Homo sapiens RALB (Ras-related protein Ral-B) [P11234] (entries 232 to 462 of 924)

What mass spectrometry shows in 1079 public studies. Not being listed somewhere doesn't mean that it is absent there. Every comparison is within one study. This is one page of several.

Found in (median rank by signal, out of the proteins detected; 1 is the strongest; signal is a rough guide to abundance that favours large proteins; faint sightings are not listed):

3D bone model: rank 1200 of 3300 (1 study)
skull: rank 1500 of 5100 (1 study)
patient-derived tumoroids: rank 1700 of 6600 (1 study)
glioblastoma primary cells: rank 1200 of 3200 (1 study)
pancreatic stellate cells: rank 1400 of 4200 (1 study)
mural thrombus: rank 890 of 1700 (1 study)
heart: rank 1400 of 4200 (3 studies, 670 to 1500)
Purkinje cells: rank 1200 of 3400 (1 study)
KYSE-270 cells: rank 2000 of 8300 (1 study)
blood serum: rank 780 of 1300 (1 study)
SQ20B cells: rank 1200 of 3200 (1 study)
OVCAR-3 cells: rank 2000 of 8700 (2 studies, 1300 to 2700)
THP-1 macrophages: rank 1500 of 4800 (8 studies, middle half 880 to 2000)
PL45 cells: rank 1100 of 2500 (1 study)
HFFF-TERT fibroblasts (Homo sapiens with Vaccinia virus): rank 1800 of 6900 (2 studies, 1400 to 2300)
NCI-H838 cells: rank 1200 of 3100 (1 study)
HT-29 cells: rank 1800 of 7100 (6 studies, 1500 to 4900)
epidermal keratinocytes: rank 1300 of 3400 (2 studies, 550 to 2000)
pancreatic cancer cells: rank 1800 of 7000 (2 studies, 940 to 2700)
macrophages: rank 1300 of 3600 (2 studies, 1100 to 1500)
HFFF-TERT fibroblasts: rank 1800 of 6900 (2 studies, 1400 to 2300)
cerebral cortex: rank 1600 of 5500 (5 studies, 1400 to 3200)
Huh7 cells (Homo sapiens with MERS coronavirus): rank 1800 of 6900 (1 study)
U1 cells (Homo sapiens with Human immunodeficiency virus 1): rank 1800 of 6400 (1 study)
bronchial epithelial cells (Homo sapiens with Severe acute respiratory syndrome-related coronavirus): rank 1600 of 5400 (1 study)
LM3 cells: rank 1600 of 5300 (1 study)
endothelial cells: rank 1100 of 2700 (2 studies, 140 to 2200)
cortical organoids: rank 1600 of 4900 (3 studies, 1100 to 4200)
entorhinal cortex: rank 1600 of 4800 (1 study)
RD cells: rank 2000 of 7700 (2 studies, 1600 to 2300)
jejunal mucosa: rank 1800 of 6400 (1 study)
brain: rank 1500 of 4700 (3 studies, 670 to 2200)
pancreas: rank 1700 of 5400 (4 studies, 1400 to 2100)
gingival fibroblasts (Homo sapiens with Human alphaherpesvirus 1): rank 1600 of 5200 (1 study)
A549 cells (Homo sapiens with Influenza A virus): rank 1900 of 7100 (4 studies, 1400 to 2100)
primary hepatocytes: rank 1700 of 5400 (2 studies, 1600 to 1700)
Hs 766T cells: rank 1200 of 2700 (1 study)
MIA PaCa-2 cells: rank 1600 of 5200 (10 studies, middle half 1300 to 2000)
breast tumor: rank 1500 of 4500 (4 studies, 1400 to 1700)
low-density neutrophils: rank 1300 of 3200 (1 study)
articular chondrocytes: rank 2000 of 7200 (1 study)
melanoma tumor: rank 1200 of 2700 (1 study)
left ventricle myocardium: rank 1200 of 2700 (1 study)
Capan-2 cells: rank 1100 of 2400 (3 studies, 800 to 1300)
colon organoids: rank 1700 of 5400 (2 studies, 1500 to 1900)
colorectal tumor: rank 1700 of 5100 (4 studies, 1500 to 2000)
KGN cells: rank 1500 of 4100 (3 studies, 1200 to 2700)
NCI-H1568 cells: rank 2000 of 7200 (1 study)
meninges: rank 1100 of 2400 (1 study)
bone marrow mesenchymal stromal cells: rank 1600 of 4800 (2 studies, 1500 to 1800)
craniopharyngioma: rank 1400 of 3600 (1 study)
sperm: rank 1500 of 4000 (7 studies, 340 to 2800)
SUIT-2 cells: rank 1100 of 2300 (2 studies)
OV81.2 cells: rank 2000 of 7200 (1 study)
leukemic stem/progenitor cells: rank 2100 of 7800 (1 study)
3D intestinal model (Homo sapiens with Entamoeba histolytica): rank 820 of 1200 (1 study)
A1847 cells: rank 1600 of 4400 (1 study)
prefrontal cortex: rank 1700 of 5100 (2 studies, 1000 to 2400)
OVCAR-8 cells: rank 1900 of 6300 (2 studies, 620 to 3100)
monocytes: rank 1300 of 3000 (3 studies, 950 to 1900)
iPSC-derived midbrain dopaminergic neurons: rank 1900 of 6800 (2 studies, 1300 to 2500)
cerebral organoids: rank 1800 of 6100 (7 studies, 640 to 3200)
CFPAC-1 cells: rank 1100 of 2200 (2 studies)
mammary epithelial and breast cancer cell lines: rank 1600 of 4300 (1 study)
exocrine pancreas parenchyma: rank 1800 of 5900 (1 study)
DAOY cells: rank 1800 of 5900 (2 studies, 770 to 2900)
cardiac fibroblasts: rank 1500 of 3900 (1 study)
astrocytes (Homo sapiens with Human immunodeficiency virus 1 with Severe acute respiratory syndrome coronavirus 2): rank 1800 of 5600 (1 study)
skeletal muscle: rank 1400 of 3700 (4 studies, 800 to 2100)
22Rv1 cells: rank 1800 of 5600 (4 studies, 1500 to 5100)
T47D cells: rank 1700 of 4800 (5 studies, 720 to 2700)
white matter: rank 1400 of 3600 (3 studies, 1300 to 2900)
bone marrow: rank 1500 of 3800 (2 studies, 1200 to 1800)
LOUCY cells: rank 1500 of 3600 (1 study)
bronchial epithelial cells: rank 1600 of 4600 (2 studies, 1400 to 1800)
pancreatic stroma: rank 1800 of 5300 (1 study)
OE33 cells: rank 1600 of 4600 (2 studies, 1300 to 2000)
A549 cells: rank 2000 of 6500 (23 studies, middle half 1500 to 2500)
HMC3 cells: rank 2200 of 8100 (2 studies, 1500 to 2900)
lung microvascular endothelial cells: rank 1700 of 4600 (1 study)
HEK293A cells: rank 1600 of 4400 (1 study)
bronchial epithelial cells (Homo sapiens with Severe acute respiratory syndrome coronavirus 2): rank 1800 of 5400 (1 study)
lung tumor: rank 1700 of 4700 (5 studies, 1200 to 3100)
SK-MEL-2 cells: rank 2000 of 6600 (1 study)
naive B cells: rank 1100 of 1800 (1 study)
cytotrophoblast progenitor cells: rank 1300 of 2900 (1 study)
DLD-1 cells: rank 1600 of 4200 (8 studies, middle half 1400 to 1700)
ovary: rank 1500 of 3600 (2 studies, 1100 to 1900)
LNCaP cells: rank 2000 of 6700 (3 studies, 1200 to 3000)
A431/CCKBR cells: rank 1500 of 3500 (1 study)
perirhinal cortex: rank 1800 of 4900 (1 study)
Huh7 cells (Homo sapiens with SARS coronavirus): rank 2000 of 6500 (1 study)
left ventricle: rank 2000 of 6200 (3 studies, 1500 to 2800)
astrocytes: rank 1900 of 5600 (1 study)
myotubes: rank 1500 of 3700 (2 studies, 1300 to 1700)
EA.hy926 cells: rank 2200 of 7900 (2 studies, 1700 to 2800)
choroid plexus organoids: rank 2000 of 6300 (1 study)
SW48 cells: rank 1500 of 3400 (1 study)
right atrium: rank 1800 of 5200 (2 studies, 1400 to 2200)
RH36 cells: rank 1700 of 4300 (1 study)
pancreatic β-like cell spheroids: rank 1200 of 2400 (1 study)
placenta: rank 1300 of 2500 (1 study)
LPS141 cells: rank 2100 of 6600 (1 study)
skin fibroblasts: rank 1700 of 4400 (7 studies, 620 to 2200)
ascending colon: rank 1200 of 2300 (1 study)
temporal lobe: rank 1600 of 3800 (1 study)
HBEC3-KT cells: rank 1700 of 4600 (1 study)
mobilized peripheral blood CD34+ cells: rank 2300 of 8300 (1 study)
HT-1080 cells: rank 1800 of 5000 (5 studies, 1400 to 3600)
JHOC-5 cells: rank 2100 of 6900 (2 studies, 930 to 3300)
VCaP cells: rank 2000 of 6300 (2 studies, 1800 to 2300)
iPSC-derived cardiomyocytes: rank 2000 of 6300 (4 studies, 1600 to 2900)
LS174T cells: rank 1800 of 4700 (2 studies, 1600 to 1900)
iPSC-derived cardioids: rank 1800 of 4600 (1 study)
hepatic progenitor cells: rank 1500 of 3400 (1 study)
astrocytes (Homo sapiens with Severe acute respiratory syndrome coronavirus 2): rank 1900 of 5600 (1 study)
kidney organoids: rank 1600 of 3800 (2 studies, 980 to 2200)
HSMM-C3 cells: rank 1700 of 4100 (1 study)
hTERT-BJ-5ta fibroblasts: rank 1300 of 2300 (1 study)
CA1 region of hippocampus: rank 1900 of 5300 (1 study)
temporal cortex: rank 1800 of 4800 (2 studies, 1300 to 2300)
cancer-associated fibroblasts: rank 2100 of 6700 (2 studies, 1400 to 2800)
monocyte-derived dendritic cells: rank 1200 of 2100 (1 study)
Jurkat cells: rank 2300 of 7500 (5 studies, 2100 to 2800)
THP-1 cells: rank 1800 of 4600 (12 studies, middle half 1600 to 2200)
HFF-1 cells (Homo sapiens with Monkeypox virus): rank 1500 of 3000 (1 study)
NUGC-4 cells: rank 1300 of 2300 (1 study)
K562 cells: rank 2200 of 6900 (17 studies, middle half 1500 to 3100)
hepatocyte spheroids: rank 1500 of 3400 (2 studies, 1400 to 1700)
cardiac organoids: rank 1900 of 5000 (2 studies, 1800 to 1900)
A673 cells: rank 2100 of 6300 (1 study)
hTERT RPE-1 cells: rank 2300 of 7800 (2 studies, 1000 to 3600)
EBC-1 cells: rank 2200 of 7100 (1 study)
HPAC cells: rank 2100 of 6100 (1 study)
SEM cells: rank 2400 of 8100 (1 study)
MOLM-13 cells: rank 2300 of 7600 (2 studies, 1900 to 2800)
right ventricle myocardium: rank 1400 of 2600 (1 study)
cerebellum: rank 1700 of 3700 (4 studies, 450 to 2400)
lymphoma cell lines: rank 2600 of 9100 (1 study)
pericytes: rank 2200 of 6500 (1 study)
bone marrow stromal cells: rank 1100 of 1600 (1 study)
olfactory bulb: rank 1500 of 3000 (2 studies, 1300 to 1700)
induced pluripotent stem cells: rank 2400 of 7800 (9 studies, middle half 1500 to 4000)
SUIT-2.028 cells: rank 1200 of 1700 (1 study)
MCF7 and T47D cells: rank 2400 of 7400 (1 study)
neural progenitor cells: rank 2400 of 7500 (2 studies, 2100 to 2700)
pelvis bone marrow: rank 2100 of 5500 (1 study)
Caki-1 cells: rank 1600 of 3400 (1 study)
HCT-15 cells: rank 2100 of 5900 (2 studies, 760 to 3500)
CD8+ T cells: rank 1300 of 2100 (1 study)
visceral adipose tissue: rank 1300 of 2300 (1 study)
THP-1 macrophages (Homo sapiens with Vaccinia virus): rank 2400 of 7200 (1 study)
VM-Cub-1 cells: rank 1400 of 2400 (1 study)
WI-38 cells: rank 1400 of 2500 (1 study)
ovarian carcinoma: rank 1900 of 4400 (1 study)
iris: rank 1500 of 2800 (1 study)
hepatocytes: rank 1800 of 4300 (6 studies, 1300 to 2400)
left atrium: rank 2000 of 5300 (1 study)
fibroblastic foci: rank 1500 of 2700 (1 study)
osteoblasts: rank 2400 of 7100 (1 study)
iPSC-derived neurons: rank 2300 of 6800 (4 studies, 1600 to 2700)
CD34+ bone marrow cells: rank 1800 of 4100 (1 study)
HCT116 cells: rank 2100 of 5700 (26 studies, middle half 1600 to 2500)
ovarian tumor: rank 2400 of 7300 (3 studies, 1100 to 3300)
H4 neuroglioma cells: rank 1700 of 3500 (1 study)
mesenchymal stem cells: rank 2400 of 7200 (2 studies, 2100 to 2700)
Huh7 cells (Homo sapiens with Severe acute respiratory syndrome coronavirus 2): rank 2200 of 5900 (2 studies, 2100 to 2300)
synovial membrane: rank 2400 of 7000 (1 study)
RPTEC/TERT1 cells: rank 1700 of 3300 (2 studies, 1300 to 2000)
A549 cells (Homo sapiens with Simian adenovirus Y25 with Severe acute respiratory syndrome coronavirus 2): rank 2300 of 6400 (1 study)
colon mucosa: rank 1900 of 4600 (2 studies, 1800 to 2100)
nasal mucosa: rank 1800 of 4000 (1 study)
ARPE-19 cells: rank 2300 of 6600 (2 studies, 420 to 4200)
HEL cells: rank 2100 of 5500 (1 study)
BxPC-3 cells: rank 1700 of 3300 (3 studies, 1400 to 1700)
trophoblast stem cells: rank 2100 of 5200 (2 studies, 1800 to 2400)
exocrine pancreas: rank 2400 of 6700 (1 study)
H226 cells: rank 1600 of 3100 (1 study)
A549 cells (Homo sapiens with Severe acute respiratory syndrome coronavirus 2): rank 2000 of 4500 (3 studies, 1300 to 3000)
lymphoblastoid cells: rank 1500 of 2700 (1 study)
OCI-AML3 cells: rank 2100 of 5100 (2 studies, 1300 to 2900)
skull bone marrow: rank 1900 of 4300 (1 study)
pericytes (Homo sapiens with Human immunodeficiency virus 1 with Severe acute respiratory syndrome coronavirus 2): rank 2400 of 6500 (1 study)
liver: rank 2000 of 4800 (16 studies, middle half 1700 to 2600)
HepAD38 cells: rank 2000 of 4400 (1 study)
HSC-6 cells: rank 1700 of 3200 (1 study)
mitral valve: rank 1600 of 3000 (1 study)
NB4 cells: rank 2100 of 4900 (2 studies, 1200 to 2900)
A-498 cells: rank 2200 of 5300 (2 studies, 1000 to 3300)
SK-BR-3 cells: rank 2200 of 5600 (3 studies, 1800 to 2600)
JSQ-3 cells: rank 1700 of 3300 (1 study)
GAMG cells: rank 2500 of 7000 (2 studies, 1800 to 3100)
Calu-3 cells: rank 2600 of 7400 (2 studies, 1000 to 4100)
teratoma: rank 1700 of 3400 (1 study)
ileum: rank 1800 of 3500 (1 study)
PC-3 cells: rank 2300 of 5800 (8 studies, middle half 2000 to 2600)
LS180 cells: rank 3100 of 11000 (1 study)
1321N1 cells: rank 3100 of 11000 (1 study)
293T cells: rank 2600 of 7600 (1 study)
trophectoderm stem cells: rank 1600 of 3000 (1 study)
DU145 cells: rank 2400 of 6200 (2 studies, 860 to 3900)
Ewing sarcoma cells: rank 2600 of 7300 (1 study)
mammary xenograft tumor (Homo sapiens with Mus musculus): rank 2700 of 8100 (1 study)
infrarenal aorta: rank 1500 of 2300 (1 study)
oral squamous cell carcinoma: rank 2100 of 4600 (1 study)
MKN cells: rank 1400 of 2200 (1 study)
lung: rank 2100 of 4700 (7 studies, 1100 to 2900)
293T cells (Homo sapiens with Severe acute respiratory syndrome coronavirus 2): rank 2700 of 7600 (1 study)
midbrain organoids: rank 2400 of 6300 (1 study)
RKO cells: rank 2300 of 5600 (8 studies, middle half 2200 to 3600)
fibroblasts: rank 2300 of 5700 (6 studies, 1500 to 4000)
pancreatic duct-like organoids: rank 2200 of 5000 (2 studies, 1400 to 2900)
femoral artery: rank 1900 of 3600 (1 study)
HPDE cells: rank 1600 of 2500 (1 study)
HEK293T cells: rank 2300 of 5700 (20 studies, middle half 1800 to 3200)
SCC-25 cells: rank 1800 of 3300 (1 study)
pericytes (Homo sapiens with Severe acute respiratory syndrome coronavirus 2): rank 2500 of 6500 (1 study)
SKM-1 cells: rank 2400 of 6000 (1 study)
glioblastoma cells: rank 2500 of 6400 (3 studies, 1800 to 2800)
high-grade glioma: rank 2100 of 4600 (1 study)
BT-549 cells: rank 2600 of 7000 (3 studies, 1700 to 2800)
aortic valve: rank 1900 of 3800 (1 study)
MUTZ-3 cells: rank 2000 of 4200 (1 study)
skeletal muscle myotubes: rank 1800 of 3400 (2 studies, 1400 to 2300)
melanoma: rank 2700 of 7300 (3 studies, 2000 to 4600)
ovarian clear cell carcinoma cells: rank 2400 of 6100 (1 study)
soleus muscle: rank 2100 of 4700 (2 studies, 1800 to 2500)
fibroblasts (Homo sapiens with Human betaherpesvirus 5): rank 2600 of 6900 (1 study)
pancreatic tumor: rank 2700 of 7600 (3 studies, 1200 to 3400)
substantia nigra: rank 2200 of 5000 (2 studies, 1600 to 2800)
Ishikawa cells: rank 2300 of 5400 (2 studies, 1500 to 3200)